**60S ribosomal protein L14-like protein (CTHT_0014490), Chaetomium thermophilum**

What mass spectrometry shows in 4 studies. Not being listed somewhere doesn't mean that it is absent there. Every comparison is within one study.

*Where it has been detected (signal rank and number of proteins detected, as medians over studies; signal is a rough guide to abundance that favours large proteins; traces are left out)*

- cultured cells — rank 34 of 5000 (1 study)
- mycelium — rank 700 of 3700 (1 study)

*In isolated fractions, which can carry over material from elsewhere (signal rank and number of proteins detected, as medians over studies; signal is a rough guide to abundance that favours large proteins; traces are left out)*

- cultured cells, high-molecular-weight SEC fractions — rank 30 of 3000 (1 study)

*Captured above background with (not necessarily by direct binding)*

- Naa15 pull-down vs untagged wild-type control — IgG-Sepharose TAP pull-outs from mycelium of Chaetomium thermophilum — 3.8x (n=3)